Title: Cdk8 Cyclin-dependent kinase 8 in Mus musculus

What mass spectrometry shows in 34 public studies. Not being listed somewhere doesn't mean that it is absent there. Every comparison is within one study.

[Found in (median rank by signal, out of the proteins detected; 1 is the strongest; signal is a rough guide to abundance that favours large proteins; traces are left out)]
• MIN6 cells; #1200 of 8300 (1 study)
• spermatogonia; #3200 of 7300 (1 study)
• spermatocytes; #3200 of 7000 (1 study)
• round spermatids; #3400 of 7000 (1 study)
• embryonic stem cells; #3700 of 6400 (5 studies, 3100 to 4700)
• embryonic fibroblasts; #4300 of 7700 (5 studies, 3000 to 6100)
• intestinal epithelial cells; #4300 of 7300 (1 study)
• ML-1 cells; #4200 of 7000 (1 study)
• thymus; #4600 of 7900 (2 studies, 4500 to 4700)
• testis; #4400 of 7200 (1 study)
• CD8+ T cells; #4500 of 7300 (2 studies, 4200 to 4900)
• B cells; #4500 of 7200 (2 studies, 4400 to 4600)
• IMG microglial cells; #4900 of 8300 (1 study)
• NIH-3T3 cells; #4500 of 6800 (1 study)
• Th2 cells; #4700 of 7200 (2 studies, 4600 to 4900)
• somites; #5000 of 7800 (1 study)
• posterior presomitic mesoderm; #4900 of 7400 (1 study)
• T cells; #5000 of 7400 (1 study)
• pluripotent stem cells; #4800 of 7000 (1 study)
• anterior presomitic mesoderm; #5200 of 7500 (1 study)
• spinal cord stem cell cultures; #5400 of 7700 (1 study)

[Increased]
• splenic follicular B cells from mice, sorted and activated in culture with anti-IgM and IL-4 for 24 h | Myc knockout vs control | 1.6-fold (n=3)
• FACS-sorted blood progenitor cells from mice | GATA-2 -77 enhancer mutant vs wild type | 1.9-fold (n=3)
• primary CD4+ T cells from mice transduced with an empty vector | CD3/CD28 activation for 48 h vs non-stimulated, empty vector | 5-fold (n=4)
• mouse embryonic stem cell-derived gastruloids | 72 h vs 0 h | quantified only in 72 h (n=3)
• mouse embryonic stem cell-derived gastruloids | 120 h vs 0 h | quantified only in 120 h (n=3)

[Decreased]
• splenic B cells from Cd23-cre mice activated for 24 h on CD40L-expressing feeder cells with IL-4 | Eif4a1 knockout vs wild type | 2.8-fold (n=3)
• primary B cells from mouse lymph nodes, activated in culture | rapamycin vs no rapamycin, both with anti-IgM + anti-CD40 + IL-4 | quantified only in IgM+CD40+IL-4 (n=3)
• cytoplasmic fraction of bone marrow cells from INR leukemic mice co-cultured with bone marrow endothelial cells | Compound 27 Elovl1 inhibitor (5 days) vs vehicle | 1.8-fold (n=3)
• sorted CD45-intermediate B220-intermediate IgM-negative pro- and pre-B cell precursors from bone marrow of mice | leukemia with heterozygous mutant IL7R vs control pro/pre-B cells | 1.7-fold (n=3)

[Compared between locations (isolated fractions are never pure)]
• mouse neural stem cells | nucleus vs whole cell input | 1.7-fold higher (n=4)